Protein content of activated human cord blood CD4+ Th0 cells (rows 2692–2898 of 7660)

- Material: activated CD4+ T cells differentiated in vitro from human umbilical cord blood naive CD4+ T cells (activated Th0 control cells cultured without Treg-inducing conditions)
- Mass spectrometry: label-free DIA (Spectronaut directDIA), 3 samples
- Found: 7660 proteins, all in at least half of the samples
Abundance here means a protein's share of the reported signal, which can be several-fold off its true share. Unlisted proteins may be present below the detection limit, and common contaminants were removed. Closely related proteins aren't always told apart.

| Rank | Symbol | Protein name | Amount (ppm) |
| --- | --- | --- | --- |
| 2692 | CENPB | Major centromere autoantigen B | 23 |
| 2693 | TMEM30A | Cell cycle control protein 50A | 23 |
| 2694 | GPKOW | G-patch domain and KOW motifs-containing protein | 23 |
| 2695 | MAP4K4 | Mitogen-activated protein kinase kinase kinase kinase 4 | 23 |
| 2696 | PI4KA | Phosphatidylinositol 4-kinase alpha | 23 |
| 2697 | FAM20B | Glycosaminoglycan xylosylkinase | 23 |
| 2698 | TASOR2 | Protein TASOR 2 | 23 |
| 2699 | ERGIC2 | Endoplasmic reticulum-Golgi intermediate compartment protein 2 | 23 |
| 2700 | AIMP2 | Aminoacyl tRNA synthase complex-interacting multifunctional protein 2 | 23 |
| 2701 | MBLAC2 | Acyl-coenzyme A thioesterase MBLAC2 | 23 |
| 2702 | PUM2 | Pumilio homolog 2 | 22 |
| 2703 | SLC12A2 | Solute carrier family 12 member 2 | 22 |
| 2704 | HUWE1 | E3 ubiquitin-protein ligase HUWE1 | 22 |
| 2705 | SFSWAP | Splicing factor, suppressor of white-apricot homolog | 22 |
| 2706 | COPS4 | COP9 signalosome complex subunit 4 | 22 |
| 2707 | SMIM12 | Small integral membrane protein 12 | 22 |
| 2708 | NSMCE4A | Non-structural maintenance of chromosomes element 4 homolog A | 22 |
| 2709 | FLNB | Filamin-B | 22 |
| 2710 | ABRACL | Costars family protein ABRACL | 22 |
| 2711 | RAB1A | Ras-related protein Rab-1A | 22 |
| 2712 | EFR3A | Protein EFR3 homolog A | 22 |
| 2713 | GTPBP10 | GTP-binding protein 10 | 22 |
| 2714 | QSOX2 | Sulfhydryl oxidase 2 | 22 |
| 2715 | SRD5A3 | Polyprenal reductase | 22 |
| 2716 | MVD | Diphosphomevalonate decarboxylase | 22 |
| 2717 | PPP3CB | Serine/threonine-protein phosphatase 2B catalytic subunit beta isoform | 22 |
| 2718 | KIF20A | Kinesin-like protein KIF20A | 22 |
| 2719 | ACOT6 | Acyl-coenzyme A thioesterase 6 | 22 |
| 2720 | RRP36 | Ribosomal RNA processing protein 36 homolog | 22 |
| 2721 | MPHOSPH6 | M-phase phosphoprotein 6 | 22 |
| 2722 | UFSP2 | Ufm1-specific protease 2 | 22 |
| 2723 | POLR2L | DNA-directed RNA polymerases I, II, and III subunit RPABC5 | 22 |
| 2724 | COPS8 | COP9 signalosome complex subunit 8 | 22 |
| 2725 | CETN2 | Centrin-2 | 22 |
| 2726 | HSPA4L | Heat shock 70 kDa protein 4L | 22 |
| 2727 | SUN1 | SUN domain-containing protein 1 | 22 |
| 2728 | YEATS2 | YEATS domain-containing protein 2 | 22 |
| 2729 | MRE11 | Double-strand break repair protein MRE11 | 22 |
| 2730 | MYEF2 | Myelin expression factor 2 | 22 |
| 2731 | CLUH | Clustered mitochondria protein homolog | 22 |
| 2732 | RAP2B | Ras-related protein Rap-2b | 22 |
| 2733 | ZNF292 | Zinc finger protein 292 | 22 |
| 2734 | TRAPPC3 | Trafficking protein particle complex subunit 3 | 22 |
| 2735 | MGA | MAX gene-associated protein | 22 |
| 2736 | NPM3 | Nucleoplasmin-3 | 22 |
| 2737 | ADARB1 | Double-stranded RNA-specific editase 1 | 22 |
| 2738 | EVL | Ena/VASP-like protein | 22 |
| 2739 | MIS12 | Protein MIS12 homolog | 22 |
| 2740 | MRPL35 | Large ribosomal subunit protein bL35m | 22 |
| 2741 | TM9SF1 | Transmembrane 9 superfamily member 1 | 22 |
| 2742 | ZW10 | Centromere/kinetochore protein zw10 homolog | 22 |
| 2743 | LARP4B | La-related protein 4B | 22 |
| 2744 | CNDP2 | Cytosolic non-specific dipeptidase | 22 |
| 2745 | MMAA | Methylmalonic aciduria type A protein, mitochondrial | 22 |
| 2746 | CNPY3 | Protein canopy homolog 3 | 22 |
| 2747 | MT-ND4 | NADH-ubiquinone oxidoreductase chain 4 | 22 |
| 2748 | VPS4B | Vacuolar protein sorting-associated protein 4B | 22 |
| 2749 | GOLT1B | Vesicle transport protein GOT1B | 22 |
| 2750 | OTULINL | Inactive ubiquitin thioesterase OTULINL | 22 |
| 2751 | TAF9 | Transcription initiation factor TFIID subunit 9 | 22 |
| 2752 | GNPDA1 | Glucosamine-6-phosphate deaminase 1 | 22 |
| 2753 | CPSF4 | Cleavage and polyadenylation specificity factor subunit 4 | 22 |
| 2754 | SLC20A1 | Sodium-dependent phosphate transporter 1 | 22 |
| 2755 | D2HGDH | D-2-hydroxyglutarate dehydrogenase, mitochondrial | 22 |
| 2756 | RPS27L | Ribosomal protein eS27-like | 22 |
| 2757 | CLK2 | Dual specificity protein kinase CLK2 | 22 |
| 2758 | MORC2 | ATPase MORC2 | 22 |
| 2759 | GLO1 | Lactoylglutathione lyase | 22 |
| 2760 | SIT1 | Signaling threshold-regulating transmembrane adapter 1 | 22 |
| 2761 | MAN1C1 | Mannosyl-oligosaccharide 1,2-alpha-mannosidase IC | 22 |
| 2762 | TNIP1 | TNFAIP3-interacting protein 1 | 22 |
| 2763 | ARHGAP1 | Rho GTPase-activating protein 1 | 22 |
| 2764 | QTRT1 | Queuine tRNA-ribosyltransferase catalytic subunit 1 | 22 |
| 2765 | ACBD5 | Acyl-CoA-binding domain-containing protein 5 | 22 |
| 2766 | SRFBP1 | Serum response factor-binding protein 1 | 21 |
| 2767 | NCAPD2 | Condensin complex subunit 1 | 21 |
| 2768 | DNAJC30 | DnaJ homolog subfamily C member 30, mitochondrial | 21 |
| 2769 | DNAJC10 | DnaJ homolog subfamily C member 10 | 21 |
| 2770 | FMC1 | Protein FMC1 homolog | 21 |
| 2771 | TMOD3 | Tropomodulin-3 | 21 |
| 2772 | MMGT1 | ER membrane protein complex subunit 5 | 21 |
| 2773 | GOLM2 | Protein GOLM2 | 21 |
| 2774 | FYN | Tyrosine-protein kinase Fyn | 21 |
| 2775 | TRIM25 | E3 ubiquitin/ISG15 ligase TRIM25 | 21 |
| 2776 | KPNA6 | Importin subunit alpha-7 | 21 |
| 2777 | COG5 | Conserved oligomeric Golgi complex subunit 5 | 21 |
| 2778 | TBL1XR1 | F-box-like/WD repeat-containing protein TBL1XR1 | 21 |
| 2779 | VTI1B | Vesicle transport through interaction with t-SNAREs homolog 1B | 21 |
| 2780 | NLN | Neurolysin, mitochondrial | 21 |
| 2781 | STUB1 | E3 ubiquitin-protein ligase CHIP | 21 |
| 2782 | CD46 | Membrane cofactor protein | 21 |
| 2783 | ST6GAL1 | Beta-galactoside alpha-2,6-sialyltransferase 1 | 21 |
| 2784 | DENND11 | DENN domain-containing protein 11 | 21 |
| 2785 | ARID1B | AT-rich interactive domain-containing protein 1B | 21 |
| 2786 | DBN1 | Drebrin | 21 |
| 2787 | USF1 | Upstream stimulatory factor 1 | 21 |
| 2788 | FAM120B | Constitutive coactivator of peroxisome proliferator-activated receptor gamma | 21 |
| 2789 | SELENOF | Selenoprotein F | 21 |
| 2790 | GEMIN5 | Gem-associated protein 5 | 21 |
| 2791 | MRPL52 | Large ribosomal subunit protein mL52 | 21 |
| 2792 | DMAC2 | Distal membrane-arm assembly complex protein 2 | 21 |
| 2793 | HEXA | Beta-hexosaminidase subunit alpha | 21 |
| 2794 | NUDT19 | Acyl-coenzyme A diphosphatase NUDT19 | 21 |
| 2795 | KIF5B | Kinesin-1 heavy chain | 21 |
| 2796 | BANP | Protein BANP | 21 |
| 2797 | PLCG1 | 1-phosphatidylinositol 4,5-bisphosphate phosphodiesterase gamma-1 | 21 |
| 2798 | UCP2 | Dicarboxylate carrier SLC25A8 | 21 |
| 2799 | USF2 | Upstream stimulatory factor 2 | 21 |
| 2800 | MRPL40 | Large ribosomal subunit protein mL40 | 21 |
| 2801 | NOMO1 | BOS complex subunit NOMO1 | 21 |
| 2802 | B4GAT1 | Beta-1,4-glucuronyltransferase 1 | 21 |
| 2803 | ITGA5 | Integrin alpha-5 | 21 |
| 2804 | HAT1 | Histone acetyltransferase type B catalytic subunit | 21 |
| 2805 | TXNIP | Thioredoxin-interacting protein | 21 |
| 2806 | TOR1B | Torsin-1B | 21 |
| 2807 | TSR1 | Pre-rRNA-processing protein TSR1 homolog | 21 |
| 2808 | MAT2B | Methionine adenosyltransferase 2 subunit beta | 21 |
| 2809 | TRIM22 | E3 ubiquitin-protein ligase TRIM22 | 21 |
| 2810 | PRPS2 | Ribose-phosphate pyrophosphokinase 2 | 21 |
| 2811 | SLC38A2 | Sodium-coupled neutral amino acid symporter 2 | 21 |
| 2812 | UTP23 | rRNA-processing protein UTP23 homolog | 21 |
| 2813 | GIGYF2 | GRB10-interacting GYF protein 2 | 21 |
| 2814 | ARID4A | AT-rich interactive domain-containing protein 4A | 21 |
| 2815 | PSMB3 | Proteasome subunit beta type-3 | 21 |
| 2816 | HDGFL3 | Hepatoma-derived growth factor-related protein 3 | 21 |
| 2817 | RAB39B | Ras-related protein Rab-39B | 21 |
| 2818 | APEH | Acylamino-acid-releasing enzyme | 21 |
| 2819 | PI4K2A | Phosphatidylinositol 4-kinase type 2-alpha | 21 |
| 2820 | NADK2 | NAD kinase 2, mitochondrial | 21 |
| 2821 | SETD2 | Histone-lysine N-methyltransferase SETD2 | 21 |
| 2822 | TTLL12 | Tubulin--tyrosine ligase-like protein 12 | 21 |
| 2823 | CTCF | Transcriptional repressor CTCF | 21 |
| 2824 | SERPINH1 | Serpin H1 | 21 |
| 2825 | MCUR1 | Mitochondrial calcium uniporter regulator 1 | 21 |
| 2826 | ORC4 | Origin recognition complex subunit 4 | 21 |
| 2827 | TBC1D10C | Carabin | 21 |
| 2828 | TMEM131L | Transmembrane protein 131-like | 21 |
| 2829 | S1PR4 | Sphingosine 1-phosphate receptor 4 | 21 |
| 2830 | LONP2 | Lon protease homolog 2, peroxisomal | 21 |
| 2831 | ICAM1 | Intercellular adhesion molecule 1 | 21 |
| 2832 | FAHD2A | Oxaloacetate tautomerase FAHD2A, mitochondrial | 21 |
| 2833 | MRPS33 | Small ribosomal subunit protein mS33 | 21 |
| 2834 | CENPU | Centromere protein U | 21 |
| 2835 | PRDM10 | PR domain zinc finger protein 10 | 21 |
| 2836 | ACAD8 | Isobutyryl-CoA dehydrogenase, mitochondrial | 21 |
| 2837 | UQCC4 | Ubiquinol-cytochrome c reductase complex assembly factor 4 | 20 |
| 2838 | MORF4L2 | Mortality factor 4-like protein 2 | 20 |
| 2839 | SEC23A | Protein transport protein Sec23A | 20 |
| 2840 | TIMM17B | Mitochondrial import inner membrane translocase subunit Tim17-B | 20 |
| 2841 | CHID1 | Chitinase domain-containing protein 1 | 20 |
| 2842 | SCAF8 | SR-related and CTD-associated factor 8 | 20 |
| 2843 | LIG1 | DNA ligase 1 | 20 |
| 2844 | LTA | Lymphotoxin-alpha | 20 |
| 2845 | GTF3C2 | General transcription factor 3C polypeptide 2 | 20 |
| 2846 | TNFSF14 | Tumor necrosis factor ligand superfamily member 14 | 20 |
| 2847 | MAP2K1 | Dual specificity mitogen-activated protein kinase kinase 1 | 20 |
| 2848 | GPAT4 | Glycerol-3-phosphate acyltransferase 4 | 20 |
| 2849 | CLNS1A | Methylosome subunit pICln | 20 |
| 2850 | PFDN2 | Prefoldin subunit 2 | 20 |
| 2851 | METTL9 | Protein-L-histidine N-pros-methyltransferase | 20 |
| 2852 | NFYB | Nuclear transcription factor Y subunit beta | 20 |
| 2853 | ETV6 | Transcription factor ETV6 | 20 |
| 2854 | PRMT5 | Protein arginine N-methyltransferase 5 | 20 |
| 2855 | EPPK1 | Epiplakin | 20 |
| 2856 | TMEM259 | Membralin | 20 |
| 2857 | RANBP6 | Ran-binding protein 6 | 20 |
| 2858 | TAF4 | Transcription initiation factor TFIID subunit 4 | 20 |
| 2859 | RETSAT | All-trans-retinol 13,14-reductase | 20 |
| 2860 | C19orf47 | Uncharacterized protein C19orf47 | 20 |
| 2861 | TOR3A | Torsin-3A | 20 |
| 2862 | DOLPP1 | Dolichyldiphosphatase 1 | 20 |
| 2863 | ARID4B | AT-rich interactive domain-containing protein 4B | 20 |
| 2864 | MRPL42 | Large ribosomal subunit protein mL42 | 20 |
| 2865 | MAN1A1 | Mannosyl-oligosaccharide 1,2-alpha-mannosidase IA | 20 |
| 2866 | PDCD5 | Programmed cell death protein 5 | 20 |
| 2867 | UBE2D2 | Ubiquitin-conjugating enzyme E2 D2 | 20 |
| 2868 | NME6 | Nucleoside diphosphate kinase 6 | 20 |
| 2869 | RAB4B | Ras-related protein Rab-4B | 20 |
| 2870 | CANT1 | Soluble calcium-activated nucleotidase 1 | 20 |
| 2871 | NDUFA1 | NADH dehydrogenase [ubiquinone] 1 alpha subcomplex subunit 1 | 20 |
| 2872 | PPIL4 | Peptidyl-prolyl cis-trans isomerase-like 4 | 20 |
| 2873 | CLYBL | Citramalyl-CoA lyase, mitochondrial | 20 |
| 2874 | PTTG1IP | Pituitary tumor-transforming gene 1 protein-interacting protein | 20 |
| 2875 | PI4K2B | Phosphatidylinositol 4-kinase type 2-beta | 20 |
| 2876 | NFRKB | Nuclear factor related to kappa-B-binding protein | 20 |
| 2877 | LGALS3 | Galectin-3 | 20 |
| 2878 | SEL1L | Protein sel-1 homolog 1 | 20 |
| 2879 | FKBP15 | FK506-binding protein 15 | 20 |
| 2880 | METAP2 | Methionine aminopeptidase 2 | 20 |
| 2881 | VTA1 | Vacuolar protein sorting-associated protein VTA1 homolog | 20 |
| 2882 | CD226 | CD226 antigen | 20 |
| 2883 | GRHPR | Glyoxylate reductase/hydroxypyruvate reductase | 20 |
| 2884 | EXOSC3 | Exosome complex component RRP40 | 20 |
| 2885 | SLC4A7 | Sodium bicarbonate cotransporter 3 | 20 |
| 2886 | KDM1A | Lysine-specific histone demethylase 1A | 20 |
| 2887 | RAB9A | Ras-related protein Rab-9A | 20 |
| 2888 | LPCAT4 | Lysophospholipid acyltransferase LPCAT4 | 19 |
| 2889 | CCDC137 | Coiled-coil domain-containing protein 137 | 19 |
| 2890 | ALG3 | Dol-P-Man:Man(5)GlcNAc(2)-PP-Dol alpha-1,3-mannosyltransferase | 19 |
| 2891 | VAMP5 | Vesicle-associated membrane protein 5 | 19 |
| 2892 | RIOX2 | Ribosomal oxygenase 2 | 19 |
| 2893 | WWP2 | NEDD4-like E3 ubiquitin-protein ligase WWP2 | 19 |
| 2894 | CHMP1A | Charged multivesicular body protein 1a | 19 |
| 2895 | ASF1B | Histone chaperone ASF1B | 19 |
| 2896 | JAK3 | Tyrosine-protein kinase JAK3 | 19 |
| 2897 | ODR4 | Protein odr-4 homolog | 19 |
| 2898 | NSMCE1 | Non-structural maintenance of chromosomes element 1 homolog | 19 |